## Sobp – Sine oculis-binding protein homolog, Mus musculus

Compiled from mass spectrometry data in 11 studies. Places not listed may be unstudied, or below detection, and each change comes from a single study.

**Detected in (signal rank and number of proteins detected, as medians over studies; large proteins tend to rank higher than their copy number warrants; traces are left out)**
- dentate gyrus: no. 560 of 4700 (1 study)
- forearm bone: no. 3500 of 6400 (1 study)
- cortical neurons: no. 3900 of 6700 (2 studies, 2800 to 5000)
- pelvis: no. 3800 of 6100 (1 study)
- primary neurons: no. 4800 of 9200 (1 study)
- hippocampus: no. 4500 of 6800 (1 study)
- retina: no. 4600 of 7300 (1 study)
- brain: no. 5500 of 8800 (2 studies, 5300 to 5800)

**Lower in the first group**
- cranial motor neurons induced from mouse embryonic stem cells; cyclopiazonic acid (36 h) vs untreated: 1.5× (n=2)

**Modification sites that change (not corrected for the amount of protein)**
- S313 phosphorylation (Q0P5V2): mouse Ba/F3 pro-B cells expressing JAK2; JAK2 V617F vs wild-type JAK2, both untreated: quantified only in WT untreated (n=4)
- S627 phosphorylation (Q0P5V2): mouse Ba/F3 pro-B cells expressing JAK2 V617F; Ybx1 shRNA knockdown vs non-targeting shRNA: 2.1× lower (n=4)